PP_1014 – Aldose-ketose isomerase in Pseudomonas putida [Q88P39]

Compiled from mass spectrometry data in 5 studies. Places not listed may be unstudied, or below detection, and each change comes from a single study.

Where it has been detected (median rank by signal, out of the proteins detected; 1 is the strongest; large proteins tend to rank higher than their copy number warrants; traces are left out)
- cultured cells; #440 of 1900 (5 studies, 290 to 970)

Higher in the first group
- Pseudomonas putida KT2440 engineered strain 2595 | 48 h vs 8 h in tubes | 1.5x (n=3)
- Pseudomonas putida KT2440 isoprenol-producing CRISPRi strains | CRISPRi of PP_0812, PP_0815 vs control strain | 3.1x (n=3)
- Pseudomonas putida KT2440 isoprenol-producing CRISPRi strains | CRISPRi of PP_0812, PP_4189 vs control strain | 2.8x (n=3)
- Pseudomonas putida KT2440 isoprenol-producing CRISPRi strains | CRISPRi of PP_0813, PP_0814 vs control strain | 2.6x (n=3)
- Pseudomonas putida KT2440 isoprenol-producing CRISPRi strains | CRISPRi of PP_0813, PP_0815, PP_1317 vs control strain | 2.4x (n=3)

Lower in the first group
- Pseudomonas putida KT2440 wild-type strain cultures | acetate vs glucose as carbon source | 4.9x (n=3)
- Pseudomonas putida KT2440 wild-type cells carrying plasmid pTE518 | 0.5 g/L isoprenol vs glucose | 1.6x (n=2)
- Pseudomonas putida KT2440 wild-type cells carrying plasmid pTE518 | 1 g/L isoprenol vs glucose | 1.7x (n=2)
- Pseudomonas putida KT2440 wild-type cells carrying plasmid pTE518 | 2 g/L isoprenol vs glucose | 2.1x (n=2)
- Pseudomonas putida KT2440 carrying an empty vector | 1 g/L isoprenol vs no isoprenol | 1.8x (n=4)